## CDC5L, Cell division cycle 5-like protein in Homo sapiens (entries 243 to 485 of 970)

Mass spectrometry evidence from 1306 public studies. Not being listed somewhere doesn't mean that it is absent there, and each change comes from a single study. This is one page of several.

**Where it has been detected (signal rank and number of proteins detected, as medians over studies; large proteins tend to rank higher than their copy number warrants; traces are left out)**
LNCaP AI cells — no. 970 of 6700 (1 study)
HL-60 cells — no. 800 of 4600 (6 studies, 320 to 1300)
ML-2 cells — no. 910 of 5800 (1 study)
LOUCY cells — no. 720 of 3600 (1 study)
NCM460 cells — no. 440 of 1300 (1 study)
KMS-34 cells — no. 820 of 4700 (1 study)
gingival epithelial cells — no. 400 of 1100 (1 study)
HPNE cells — no. 840 of 4900 (1 study)
CCRF-CEM cells — no. 730 of 3600 (1 study)
H441 cells — no. 1100 of 7600 (3 studies, 610 to 1600)
CD4+ T cells — no. 880 of 5200 (4 studies, 410 to 1400)
CD8+ CAR-T cells — no. 970 of 6400 (1 study)
MKN cells — no. 580 of 2200 (1 study)
Kasumi-1 cells — no. 820 of 4500 (3 studies, 690 to 830)
placental villi — no. 700 of 3200 (1 study)
HSC-6 cells — no. 700 of 3200 (1 study)
LS1034 cells — no. 1100 of 7900 (1 study)
hESC-derived organoids — no. 1000 of 7200 (1 study)
pluripotent stem cell-derived neurons — no. 790 of 4100 (1 study)
A1847 cells — no. 820 of 4400 (1 study)
OVCAR-3 cells — no. 1100 of 7300 (3 studies, 1000 to 1700)
HCT116 cells — no. 890 of 5100 (34 studies, middle half 660 to 1200)
A549-hACE2 cells — no. 1000 of 6700 (1 study)
K029A cells — no. 1000 of 6600 (1 study)
air-liquid interface bronchial epithelial cultures (Homo sapiens with Rhinovirus C) — no. 550 of 1900 (1 study)
A549-hACE2 cells (Homo sapiens with Severe acute respiratory syndrome coronavirus 2) — no. 1000 of 6700 (1 study)
retinal pigment epithelium — no. 1100 of 7100 (1 study)
NT2 cells — no. 980 of 6100 (2 studies, 670 to 1300)
SK-MEL-28 cells — no. 1000 of 7000 (2 studies, 940 to 1200)
SCC13 cells — no. 830 of 4400 (1 study)
tumor pericytes — no. 950 of 5600 (1 study)
OVSAHO cells — no. 900 of 5000 (1 study)
pericytes — no. 1000 of 6500 (1 study)
Calu-3 cells (Homo sapiens with Severe acute respiratory syndrome coronavirus 2) — no. 1100 of 7400 (4 studies, 580 to 2000)
thymus — no. 710 of 3100 (1 study)
PSN1 cells — no. 1200 of 8900 (1 study)
conventional CD4+ T cells — no. 700 of 3000 (1 study)
ES-2 cells — no. 900 of 4800 (1 study)
LM2 cells — no. 1100 of 7400 (1 study)
naive T cells — no. 950 of 5400 (1 study)
MDA-MB-231 cells — no. 850 of 4300 (38 studies, middle half 670 to 1100)
HSB-2 cells — no. 750 of 3300 (1 study)
U-87 MG cells — no. 1100 of 7400 (3 studies, 1100 to 1600)
SW480 cells — no. 1000 of 6500 (9 studies, middle half 680 to 1100)
PEER cells — no. 760 of 3400 (1 study)
THP-1 cells — no. 870 of 4400 (18 studies, middle half 680 to 1100)
A549-ACE2 cells — no. 990 of 5700 (3 studies, 740 to 1700)
pluripotent stem cells — no. 980 of 5600 (1 study)
SUP-T1 cells — no. 680 of 2700 (2 studies, 570 to 790)
KARPAS-45 cells — no. 760 of 3400 (1 study)
JSQ-3 cells — no. 750 of 3300 (1 study)
MOLT-16 cells — no. 770 of 3400 (1 study)
A375 cells — no. 990 of 5600 (14 studies, middle half 740 to 1100)
regulatory T cells — no. 740 of 3100 (1 study)
MM.1S cells — no. 1000 of 5600 (8 studies, middle half 860 to 1200)
A2780 cells — no. 1000 of 6100 (4 studies, 370 to 1200)
PC-3 and PC-3M cells — no. 680 of 2600 (1 study)
EA.hy926 cells — no. 1200 of 7900 (2 studies, 810 to 1600)
T24 cells — no. 1100 of 6400 (2 studies, 800 to 1300)
HFFF2 cells — no. 1100 of 6700 (1 study)
mesenchymal stem cells — no. 1100 of 6300 (3 studies, 750 to 2000)
Caco-2 cells — no. 970 of 5200 (5 studies, 640 to 1300)
RS4;11 cells — no. 1000 of 5800 (1 study)
oral squamous cell carcinoma — no. 910 of 4600 (1 study)
bladder cancer cell lines — no. 940 of 4900 (1 study)
Huh7 cells — no. 1100 of 7200 (11 studies, middle half 730 to 1300)
KGN cells — no. 870 of 4100 (3 studies, 350 to 2000)
HFE cells — no. 560 of 1700 (1 study)
RD cells — no. 1200 of 7700 (2 studies, 820 to 1600)
SW620 cells — no. 970 of 5000 (6 studies, 590 to 1100)
MV4-11 cells — no. 1100 of 6300 (6 studies, 810 to 1900)
HT-1080 cells — no. 980 of 5000 (5 studies, 600 to 2100)
cerebral organoids — no. 1000 of 5400 (9 studies, middle half 770 to 1300)
BEAS-2B cells — no. 990 of 5100 (2 studies, 870 to 1100)
kidney tubular epithelial cells — no. 1300 of 9200 (1 study)
SUM159PT cells — no. 1000 of 5600 (6 studies, 360 to 1600)
mobilized peripheral blood CD34+ cells — no. 1300 of 8300 (1 study)
iPSC-derived cortical neurons — no. 1000 of 5500 (2 studies, 1000 to 1100)
HEK293 Flp-In cells — no. 1300 of 8400 (1 study)
Huh1 cells — no. 1100 of 5900 (2 studies, 870 to 1300)
NCI-H23 cells — no. 1000 of 5400 (2 studies, 900 to 1100)
gastric tumor stroma — no. 550 of 1500 (1 study)
A549-ACE2 cells (Homo sapiens with Severe acute respiratory syndrome coronavirus 2) — no. 1100 of 5700 (3 studies, 750 to 1700)
H460 cells — no. 970 of 4800 (2 studies, 750 to 1200)
lung alveoli — no. 580 of 1700 (1 study)
H9 embryonic stem cells — no. 950 of 4600 (1 study)
A549 cells (Homo sapiens with Influenza B virus) — no. 1000 of 5300 (1 study)
ALL-SIL cells — no. 810 of 3300 (1 study)
N/TERT keratinocytes — no. 970 of 4700 (1 study)
PC-3 cells — no. 1100 of 5800 (10 studies, middle half 960 to 1200)
EBC-1 cells — no. 1000 of 5000 (2 studies, 550 to 1500)
CD3+ T cells — no. 790 of 3100 (1 study)
iPSC-derived cardiomyocytes — no. 1100 of 6000 (7 studies, 590 to 1700)
iPSC-derived podocytes — no. 830 of 3400 (1 study)
K562 cells — no. 1100 of 5900 (23 studies, middle half 680 to 1300)
trophoblast stem cells — no. 1000 of 5200 (2 studies, 680 to 1400)
NUGC cells — no. 680 of 2200 (1 study)
HepG2 cells — no. 1100 of 6000 (20 studies, middle half 770 to 1400)
VCaP cells — no. 1100 of 6300 (2 studies, 660 to 1600)
brain organoids (Homo sapiens with Oropouche virus) — no. 1000 of 5200 (1 study)
NCH82 cells — no. 730 of 2600 (1 study)
liver sinusoidal endothelial cells — no. 1200 of 6800 (1 study)
proximal tubular epithelial cells — no. 1200 of 6400 (1 study)
LNCaP cells — no. 1100 of 6000 (7 studies, 600 to 1500)
ovarian tumor — no. 1200 of 7300 (3 studies, 900 to 2400)
diffuse intrinsic pontine glioma cells — no. 740 of 2600 (1 study)
RERF-LC-KJ cells — no. 830 of 3300 (1 study)
melanoma — no. 1200 of 7300 (3 studies, 830 to 1800)
MCF7-TR cells — no. 520 of 1300 (1 study)
iPSC-derived retinal pigment epithelium — no. 1300 of 7600 (1 study)
colorectal cancer organoids — no. 1200 of 6300 (2 studies, 1000 to 1300)
hTERT RPE-1 cells — no. 1200 of 7100 (3 studies, 830 to 1300)
BT-474 cells — no. 1100 of 5800 (4 studies, 560 to 1500)
SCaBER cells — no. 1100 of 5400 (1 study)
memory T cells — no. 1100 of 5500 (1 study)
IGROV1 cells — no. 1100 of 5200 (1 study)
ARPE-19 cells — no. 1200 of 6600 (2 studies, 620 to 1800)
blood — no. 860 of 3400 (1 study)
SeAx cells — no. 870 of 3500 (1 study)
A549 cells — no. 1200 of 6200 (30 studies, middle half 970 to 1500)
U251 cells — no. 1100 of 5400 (3 studies, 1000 to 1600)
MOLM-13 cells — no. 1000 of 4800 (4 studies, 820 to 1300)
ChiPS4 cells — no. 920 of 3900 (1 study)
iPSC-derived astrocytes — no. 1200 of 6800 (4 studies, 800 to 2000)
NCI-H292 cells — no. 1200 of 6000 (1 study)
RPMI-8226 cells — no. 1000 of 4900 (3 studies, 620 to 1400)
HFF-1 cells (Homo sapiens with Human betaherpesvirus 5) — no. 1100 of 5100 (1 study)
gastric tumor tissue immune cells — no. 610 of 1600 (1 study)
cortical organoids — no. 1100 of 4900 (4 studies, 430 to 1400)
THP-1 macrophages (Homo sapiens with Vaccinia virus) — no. 1300 of 7200 (1 study)
leukemic stem/progenitor cells — no. 1300 of 7800 (1 study)
MelJuSo cells — no. 1100 of 5000 (2 studies, 750 to 1400)
brainstem organoids — no. 840 of 3000 (1 study)
SW1710 cells — no. 770 of 2500 (1 study)
neural stem cell spheroids — no. 790 of 2600 (1 study)
AMO-1 cells — no. 960 of 3900 (2 studies, 540 to 1400)
SK-MEL-147 cells — no. 1400 of 8000 (1 study)
glioblastoma stem cells — no. 840 of 2900 (2 studies, 690 to 980)
HK-2 cells — no. 1100 of 4600 (2 studies, 1000 to 1100)
vertebra bone marrow — no. 1100 of 5400 (1 study)
hCMEC/D3 cells — no. 1200 of 5500 (2 studies, 1100 to 1200)
keratinocytes — no. 1000 of 4200 (5 studies, 800 to 1900)
iPSC-derived astrocytes (Homo sapiens with JC polyomavirus) — no. 1400 of 7600 (1 study)
WM239A cells — no. 1300 of 7200 (1 study)
JHOC-5 cells — no. 1300 of 6900 (2 studies, 1000 to 1600)
CaOV3 cells — no. 1100 of 5000 (1 study)
Ramos cells — no. 1000 of 4500 (5 studies, 830 to 2500)
MCF-7 cells — no. 1100 of 4600 (33 studies, middle half 790 to 1400)
RPTEC/TERT1 cells — no. 910 of 3300 (2 studies, 770 to 1000)
HEL cells — no. 1200 of 5500 (1 study)
glioblastoma cells — no. 1300 of 6400 (5 studies, 770 to 2300)
Panc-1 cells — no. 1200 of 5600 (8 studies, middle half 780 to 1400)
trophectoderm stem cells — no. 860 of 3000 (1 study)
cancer-associated fibroblasts — no. 1300 of 6700 (2 studies, 1000 to 1500)
ovarian carcinoma — no. 1000 of 4400 (1 study)
SK-N-SH cells (Homo sapiens with Japanese encephalitis virus) — no. 890 of 3200 (1 study)
SCC61 cells — no. 910 of 3300 (1 study)
OMM2.5 cells — no. 920 of 3400 (1 study)
OVCAR-8 cells — no. 1200 of 6000 (3 studies, 460 to 1300)
hematopoietic stem cells — no. 930 of 3500 (1 study)
BJ-5ta cells — no. 1300 of 6400 (1 study)
pelvis bone marrow — no. 1200 of 5500 (1 study)
SK-N-BE(2) cells — no. 1300 of 6600 (2 studies, 720 to 1900)
92-1 cells — no. 860 of 2900 (1 study)
HCA2 fibroblasts — no. 710 of 2000 (1 study)
neuroblastoma cells — no. 830 of 2700 (2 studies, 770 to 890)
H1299 cells — no. 1400 of 7300 (3 studies, 1100 to 3300)
BxPC-3 cells — no. 930 of 3300 (3 studies, 930 to 1000)
coronary artery endothelial cells — no. 1000 of 3900 (4 studies, 750 to 1200)
A375R cells — no. 1200 of 5600 (1 study)
RCC4 cells — no. 1300 of 6300 (1 study)
NCI-H2030 cells — no. 1200 of 5600 (2 studies, 770 to 1600)
Merkel cell carcinoma xenograft tumor (Homo sapiens with Mus musculus) — no. 1700 of 11000 (1 study)
bone marrow mesenchymal stem cells — no. 1200 of 5500 (2 studies, 570 to 1800)
LS174T cells — no. 1100 of 4700 (2 studies, 1000 to 1200)
dermal interstitial fluid — no. 490 of 900 (1 study)
HT-29 cells — no. 1400 of 7100 (6 studies, 540 to 1700)
umbilical vein endothelial cells — no. 1000 of 4100 (6 studies, 280 to 1400)
2102Ep cells — no. 920 of 3200 (1 study)
cartilage chondrocytes — no. 910 of 3100 (1 study)
LUHMES cells — no. 1100 of 4700 (2 studies)
LN-229 cells — no. 880 of 2900 (1 study)
brain endothelial cells — no. 1500 of 8500 (1 study)
A549 cells (Homo sapiens with Influenza A virus) — no. 1400 of 7100 (4 studies, 530 to 1800)
HEK293T cells (Homo sapiens with Human immunodeficiency virus 1) — no. 490 of 880 (1 study)
OE33 cells — no. 1100 of 4600 (2 studies)
T47D cells — no. 1100 of 4300 (8 studies, middle half 940 to 1300)
iPSC-derived neurons — no. 1400 of 6800 (6 studies, 660 to 2700)
RT-112 cells — no. 830 of 2600 (1 study)
iPSC-derived dopaminergic neurons — no. 1500 of 8800 (1 study)
bone marrow plasma cells — no. 1200 of 4900 (2 studies, 1000 to 1300)
NIH:OVCAR-3 cells — no. 1200 of 4900 (1 study)
low-grade serous ovarian carcinoma cell lines — no. 1200 of 5500 (1 study)
KM12C cells — no. 1400 of 6800 (1 study)
MIA PaCa-2 cells — no. 1200 of 5200 (12 studies, middle half 790 to 1500)
NBL-S cells — no. 1000 of 3900 (1 study)
BT40 cells — no. 1100 of 4600 (1 study)
OV81.2 cells — no. 1400 of 7200 (1 study)
SK-N-SH cells (Homo sapiens with West Nile virus) — no. 940 of 3200 (1 study)
SK-N-SH cells — no. 960 of 3300 (1 study)
MRC-5 cells (Homo sapiens with Simian adenovirus Y25 with Severe acute respiratory syndrome coronavirus 2) — no. 1300 of 5900 (1 study)
B cells — no. 1100 of 4400 (2 studies)
KM12SM cells — no. 1400 of 6700 (1 study)
ABC-1 cells — no. 960 of 3300 (1 study)
MRC-5 cells — no. 1200 of 4700 (2 studies, 870 to 1400)
A431 cells — no. 1300 of 6200 (4 studies, 420 to 1600)
testis — no. 1300 of 5700 (1 study)
esophageal epithelium — no. 840 of 2500 (1 study)
induced neurons — no. 1300 of 5900 (5 studies, 1000 to 1500)
SK-BR-3 cells — no. 1300 of 5600 (3 studies, 970 to 1700)
fibroblasts — no. 1300 of 5700 (6 studies, 730 to 2000)
kidney endothelial cells — no. 1600 of 8500 (1 study)
subcutaneous adipose tissue — no. 1100 of 3900 (3 studies, 640 to 1500)
CuFi-5 cells — no. 1000 of 3700 (1 study)
thyroid gland — no. 1100 of 4100 (2 studies, 620 to 1600)
THP-1 macrophages — no. 1200 of 4800 (9 studies, middle half 1100 to 1300)
melanoma tumor — no. 890 of 2700 (1 study)
NLF cells — no. 1000 of 3600 (1 study)
skull bone marrow — no. 1100 of 4300 (1 study)
HD-MB03 cells — no. 1100 of 4300 (2 studies, 980 to 1300)
MEG-01 cells — no. 1500 of 7300 (2 studies, 980 to 2000)
SK-OV-3 cells — no. 1000 of 3400 (6 studies, 410 to 1400)
DLD-1 cells — no. 1100 of 3800 (9 studies, middle half 990 to 1400)
chronic lymphocytic leukemia cells — no. 1100 of 3800 (3 studies, 910 to 1100)
SK-MEL-239 cells — no. 1200 of 4700 (1 study)
tonsil — no. 1200 of 5000 (1 study)
BT-20 cells — no. 1400 of 6000 (2 studies, 470 to 2200)
lung endothelial cells — no. 1600 of 8500 (1 study)
HPAC cells — no. 1100 of 4300 (2 studies, 910 to 1400)
colon submucosa/wall — no. 960 of 3000 (1 study)
SCC-25 cells — no. 1000 of 3300 (1 study)
colon organoids — no. 1300 of 5400 (2 studies, 1200 to 1400)
BLM cells — no. 1500 of 7700 (1 study)
naive B cells — no. 1000 of 3300 (2 studies, 880 to 1100)
OKF6/TERT1 cells — no. 1100 of 4100 (1 study)
SW48 cells — no. 1000 of 3400 (1 study)
prostate tumor orthograft (Homo sapiens with Mus musculus) — no. 960 of 3000 (1 study)
breast tumor — no. 1200 of 4400 (6 studies, 970 to 1900)
HUVEC — no. 1400 of 6500 (5 studies, 830 to 2100)
ECRF24 cells — no. 1000 of 3300 (1 study)
143B cells — no. 1200 of 4500 (1 study)
kidney organoids — no. 1100 of 3800 (2 studies)
monocytes — no. 980 of 3000 (3 studies, 600 to 1400)